# Rattus norvegicus 25-hydroxycholesterol 7-alpha-hydroxylase (Cyp7b1)

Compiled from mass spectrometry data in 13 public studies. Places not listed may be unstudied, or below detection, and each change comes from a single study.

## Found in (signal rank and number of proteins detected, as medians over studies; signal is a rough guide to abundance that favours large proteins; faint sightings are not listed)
prostate [no. 910 of 3900 (1 study)]
biotube graft [no. 920 of 1600 (1 study)]
lateral septum [no. 2000 of 3800 (1 study)]
spinal cord [no. 3200 of 6200 (3 studies, 3200 to 4200)]
frontal cortex [no. 3400 of 6700 (1 study)]
hippocampus [no. 3800 of 8000 (3 studies, 2800 to 5100)]

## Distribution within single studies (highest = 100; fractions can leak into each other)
microvascular fragment spheroids 100, angiotumoroids 33

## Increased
angiotumoroids of primary rat breast tumor cells co-cultured with adipose-derived microvascular fragments in low-attachment culture vs spheroids of primary rat breast tumor cells grown in low-attachment culture; angiotumoroid (tumor cells plus microvascular fragments) vs tumor cell spheroid: quantified only in Angiotumoroid (n=4)

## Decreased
angiotumoroids of primary rat breast tumor cells co-cultured with adipose-derived microvascular fragments in low-attachment culture vs spheroids of rat adipose-derived microvascular fragments grown in low-attachment culture; angiotumoroid (tumor cells plus microvascular fragments) vs microvascular fragment spheroid: 2.7-fold (n=4)
liver of rats; ZSF1 obese HFpEF vs WKY control: 2.6-fold (n=5)
primary liver sinusoidal endothelial cells from male Sprague Dawley rats, cultured on collagen; dexamethasone plus IL-1β vs IL-1β alone, at 24 h: 1.4-fold (n=3)
ventral prostate of adult male Sprague-Dawley rats; BPH model (castration plus testosterone propionate) vs sham operation: 9.5-fold (n=3)